Streptomyces coelicolor pyrD Dihydroorotate dehydrogenase (quinone) [Q9KXR7]

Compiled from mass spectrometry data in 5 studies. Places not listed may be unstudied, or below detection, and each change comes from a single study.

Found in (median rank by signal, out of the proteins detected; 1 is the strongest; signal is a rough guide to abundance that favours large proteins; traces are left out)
* cultured cells — no. 1100 of 1800 (2 studies)

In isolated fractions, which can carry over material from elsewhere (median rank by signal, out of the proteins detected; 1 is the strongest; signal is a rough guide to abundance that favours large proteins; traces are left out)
* cultured cells, 70S ribosome fraction — no. 100 of 380 (1 study)

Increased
* strain 2H1I vs wild type — Streptomyces coelicolor colonies grown on SFM agar — 20× (n=3)
* strain 9H1A vs wild type — Streptomyces coelicolor colonies grown on SFM agar — 24× (n=3)
* wblC deletion vs wild type, both treated with tetracycline — 70S ribosome fractions from Streptomyces coelicolor A3(2) wblC deletion mutant cells vs 70S ribosome fractions from wild-type Streptomyces coelicolor A3(2) cells — 1.5× (n=4)
* atrA overexpression vs empty vector, both in scbA deletion strain, 27 h — Streptomyces coelicolor A3(2) scbA deletion strains grown on solid 79NG medium — 1.8× (n=3)